**CD2-associated proteins in mouse CD4+ T cells after 5 min anti-CD2 stimulation: Strep-tagged CD2 pull-down vs untagged control**

Primary CD4+ T cells from One-Strep-tagged CD2 knock-in mice and from wild-type mice were stimulated with anti-CD2 antibodies for five minutes. Tagged CD2 was then purified from the lysates on Strep-Tactin beads and eluted with biotin, and wild-type cells gave the untagged background control. CD2 is a T-cell adhesion and costimulatory receptor whose engagement promotes activation.

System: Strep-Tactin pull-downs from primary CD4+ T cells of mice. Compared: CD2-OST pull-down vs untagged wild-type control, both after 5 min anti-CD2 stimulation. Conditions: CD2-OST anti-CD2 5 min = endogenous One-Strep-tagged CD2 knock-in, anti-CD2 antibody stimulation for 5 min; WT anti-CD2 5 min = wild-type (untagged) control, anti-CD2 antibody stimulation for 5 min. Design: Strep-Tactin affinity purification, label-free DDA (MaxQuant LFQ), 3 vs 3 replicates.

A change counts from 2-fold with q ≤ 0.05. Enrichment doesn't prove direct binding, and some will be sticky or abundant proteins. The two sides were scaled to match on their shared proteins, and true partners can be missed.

Of 412 proteins compared, 16 were enriched.

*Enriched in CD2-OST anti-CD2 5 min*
  Cd2 (T-cell surface antigen CD2)	1600×, 2/2 agree
  Canx (Calnexin)	7.6×, 3/3 agree
  Kpnb1 (Importin subunit beta-1)	5.2×, 3/3 agree
  Itgal (Integrin alpha-L)	4.7×, 3/3 agree
  Atp1a1 (Sodium/potassium-transporting ATPase subunit alpha-1)	3.1×, 3/3 agree
  Gnai2 (Guanine nucleotide-binding protein G(i) subunit alpha-2)	3×, 3/3 agree
  Ptprc (Receptor-type tyrosine-protein phosphatase C)	2.9×, 3/3 agree
  Itgb2 (Integrin beta-2)	2.8×, 3/3 agree
  Slc25a5 (ADP/ATP translocase 2)	2.8×, 3/3 agree

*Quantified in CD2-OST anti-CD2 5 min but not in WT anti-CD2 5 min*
  Xpo1 (Exportin-1)	3/3 replicates
  Ipo5 (Importin-5)	3/3 replicates
  Tnpo1 (Transportin-1)	3/3 replicates
  Gcn1 (Stalled ribosome sensor GCN1)	3/3 replicates
  Sel1l (Protein sel-1 homolog 1)	3/3 replicates
  Sh3kbp1 (SH3 domain-containing kinase-binding protein 1)	3/3 replicates
  Atp2a3 (Sarcoplasmic/endoplasmic reticulum calcium ATPase 3)	3/3 replicates

Sh3kbp1 (CIN85), an adaptor closely related to CD2-associated protein, is recovered only with the tagged bait. The integrin LFA-1 subunits, CD45 and the G protein Gnai2 are also enriched.